# Bos taurus RPS26 – Small ribosomal subunit protein eS26

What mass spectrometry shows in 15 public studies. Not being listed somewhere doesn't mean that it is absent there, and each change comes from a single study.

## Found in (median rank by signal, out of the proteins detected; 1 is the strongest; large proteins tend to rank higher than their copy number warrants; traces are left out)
myoblasts  rank 200 of 4800 (1 study)
cumulus cells  rank 330 of 2100 (1 study)
submandibular gland  rank 530 of 3100 (1 study)
granulosa cells  rank 710 of 4100 (1 study)
endometrial epithelial cells  rank 490 of 1700 (1 study)
anterior pituitary  rank 770 of 3800 (1 study)
peripheral blood lymphocytes  rank 750 of 1900 (1 study)
MDBK cells  rank 1200 of 3100 (1 study)
rumen epithelium  rank 1200 of 3000 (1 study)
MDBK cells (Bos taurus with Caprine alphaherpesvirus 1)  rank 1300 of 3100 (1 study)
blastocyst  rank 1100 of 2000 (1 study)
kidney  rank 1800 of 5200 (1 study)

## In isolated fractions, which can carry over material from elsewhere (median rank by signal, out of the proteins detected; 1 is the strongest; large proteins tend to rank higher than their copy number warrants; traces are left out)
uterine fluid, extracellular vesicles  rank 200 of 1600 (2 studies, 130 to 260)
heart, mitochondria  rank 860 of 3500 (1 study)

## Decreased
primary bovine myoblast lines derived from skeletal muscle and expanded in culture | conventional differentiation medium vs undifferentiated myoblasts in myoblast medium | 1.5x (n=2)

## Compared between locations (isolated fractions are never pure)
insoluble fraction of lens cortex fiber cells from bovine lenses | outer cortex region 1 vs outer cortex region 2 | 4x higher (n=4)